Effect of 30 s TCR stimulation on proteins co-purifying with tagged LAT in mouse CD4+ T cells

Long-term expanded primary mouse CD4+ T cells carrying a Twin-Strep-tag on endogenous LAT were either left resting or stimulated for 30 seconds by cross-linking anti-CD3 and anti-CD4 antibodies. LAT complexes were then purified on Strep-Tactin beads. T cell receptor triggering activates ZAP70, which phosphorylates LAT tyrosines that recruit SH2-domain adaptors and enzymes.

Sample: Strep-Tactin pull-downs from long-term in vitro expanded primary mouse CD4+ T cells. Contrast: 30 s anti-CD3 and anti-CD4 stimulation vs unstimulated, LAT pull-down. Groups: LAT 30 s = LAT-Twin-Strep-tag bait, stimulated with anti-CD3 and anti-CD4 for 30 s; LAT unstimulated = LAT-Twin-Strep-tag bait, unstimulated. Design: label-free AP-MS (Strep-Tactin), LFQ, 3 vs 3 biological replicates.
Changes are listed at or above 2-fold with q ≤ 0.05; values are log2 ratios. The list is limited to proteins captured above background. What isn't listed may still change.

Of 680 proteins compared, 3 were higher and none lower in “LAT 30 s” than in “LAT unstimulated”.

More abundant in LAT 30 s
Phosphatidylinositol 3,4,5-trisphosphate 5-phosphatase 1 (Inpp5d): +8.9, 3/3 agree; GRB2-related adapter protein (Grap): +6.6, 3/3 agree; Growth factor receptor-bound protein 2 (Grb2): +6.5, 3/3 agree.

Stimulation brings in GRB2, its paralogue GRAP and the GRB2-associated phosphatase SHIP1, a coherent set of phosphotyrosine-dependent partners. Changes are in raw prey signal and are not scaled to the amount of LAT recovered.